**Arabidopsis thaliana Aldehyde dehydrogenase family 2 member B4, mitochondrial (ALDH2B4)**

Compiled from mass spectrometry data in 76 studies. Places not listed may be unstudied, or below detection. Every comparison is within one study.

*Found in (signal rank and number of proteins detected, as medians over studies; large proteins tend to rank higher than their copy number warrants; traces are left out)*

- leaf epidermis (Arabidopsis thaliana with Fusarium graminearum); no. 140 of 3600 (1 study)
- leaf epidermis; no. 160 of 3700 (1 study)
- dry seed; no. 200 of 2800 (1 study)
- leaf trichomes; no. 120 of 940 (1 study)
- cell suspension culture; no. 290 of 4800 (1 study)
- seedling (Arabidopsis thaliana with Actinacidiphila cocklensis); no. 280 of 2400 (1 study)
- seedling (Arabidopsis thaliana with Actinacidiphila bryophytorum); no. 300 of 2400 (1 study)
- seedling; no. 420 of 3800 (19 studies, middle half 360 to 510)
- whole plant; no. 530 of 4600 (5 studies, 240 to 1600)
- leaf; no. 390 of 2300 (16 studies, middle half 340 to 590)
- root; no. 570 of 4800 (7 studies, 190 to 850)
- rosette; no. 460 of 2500 (5 studies, 430 to 700)
- cultured cells; no. 620 of 3500 (3 studies, 290 to 750)
- shoot; no. 680 of 4100 (6 studies, 150 to 950)
- seed; no. 420 of 1400 (3 studies, 390 to 430)
- embryo; no. 720 of 1900 (1 study)

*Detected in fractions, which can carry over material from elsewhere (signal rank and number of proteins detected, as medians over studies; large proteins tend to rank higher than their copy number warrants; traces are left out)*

- leaf, ammonium sulfate fraction; no. 190 of 1300 (1 study)
- hypocotyl, cytosol; no. 280 of 2900 (1 study)
- cell suspension culture, soluble fraction; no. 450 of 6000 (1 study)
- leaf, thylakoid BN-PAGE band 1; no. 130 of 460 (1 study)
- leaf apoplast, apoplastic fluid (Arabidopsis thaliana with Albugo laibachii); no. 300 of 2000 (1 study)
- chloroplasts; no. 400 of 3700 (1 study)
- leaf, thylakoid membranes; no. 280 of 1100 (1 study)
- leaf, soluble fraction; no. 400 of 2000 (2 studies, 220 to 590)
- leaf apoplast, apoplastic fluid (Arabidopsis thaliana with Albugo candida); no. 420 of 2000 (1 study)
- leaf, membranes; no. 430 of 2000 (2 studies, 78 to 770)
- seed, monosomes; no. 780 of 6300 (1 study)
- cotyledon, soluble fraction; no. 420 of 1800 (1 study)
- leaf apoplast, apoplastic fluid; no. 440 of 1800 (1 study)
- seed, polysomes; no. 920 of 5300 (1 study)
- leaf, cell wall; no. 650 of 2300 (1 study)

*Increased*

- Cvi-0 vs Col-0, imbibed seeds, monosomal fraction [seeds of Arabidopsis thaliana accession Cvi-0 vs seeds of Arabidopsis thaliana accession Col-0]: 2.7-fold (n=3)
- Cvi-0 vs Col-0, imbibed seeds, polysomal fraction [seeds of Arabidopsis thaliana accession Cvi-0 vs seeds of Arabidopsis thaliana accession Col-0]: 3.2-fold (n=3)
- rof1 rof2 double mutant vs wild type, both at 22 °C [rof1 rof2 double mutant Arabidopsis thaliana seedlings vs wild-type Arabidopsis thaliana seedlings]: 1.6-fold (n=3)
- light-grown vs dark-grown [Arabidopsis thaliana cell suspension cultures]: 2.5-fold (n=4)
- nitrogen starvation vs control with nitrogen [Arabidopsis thaliana Col-0 plants]: 1.6-fold (n=4)
- nitrogen starvation vs control with nitrogen, in atg5 knockout [Arabidopsis thaliana plants]: 1.6-fold (n=4)
- nitrogen starvation vs control with nitrogen, in atg7 knockout [Arabidopsis thaliana plants]: 1.6-fold (n=4)
- nitrogen starvation vs control with nitrogen, in atg8 nine-gene mutant [Arabidopsis thaliana plants]: 1.5-fold (n=4)

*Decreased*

- 48 h vs 26 h after imbibition [seeds of Arabidopsis thaliana Col-0]: 1.5-fold (n=3)
- 72 h vs 48 h after imbibition [seeds of Arabidopsis thaliana Col-0]: 1.9-fold (n=3)

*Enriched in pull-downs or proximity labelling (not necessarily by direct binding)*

- IMTACT affinity-purified vs crude mitochondrial fraction, flower buds [mitochondria from flower buds of Arabidopsis thaliana expressing the IMTACT construct]: 2.9-fold (n=4)
- K48-linked tetraubiquitin pull-down vs monoubiquitin [pull-downs from leaves of four-week-old Arabidopsis thaliana plants 24 h after spraying with 0.5 mM salicylic acid]: 2.3-fold (n=3)
- MTF BirA mitochondrial pull-down vs wild-type control pull-down [streptavidin pull-downs of mitochondria from Arabidopsis thaliana root cell cultures]: 3-fold (n=3)
- mRACE pull-down of MTF-labelled mitochondria vs wild-type negative control, root cultures [mRACE affinity purifications from Arabidopsis thaliana root cultures]: 3-fold (n=3)
- mRACE pull-down of MTF-labelled mitochondria vs wild-type negative control, seedlings [mRACE affinity purifications from seedlings of Arabidopsis thaliana]: 3.1-fold (n=4)
- Turbo-FMT pull-down vs Turbo-YFP pull-down [streptavidin pull-downs of biotinylated proteins from Arabidopsis thaliana seedlings]: 37-fold (n=3)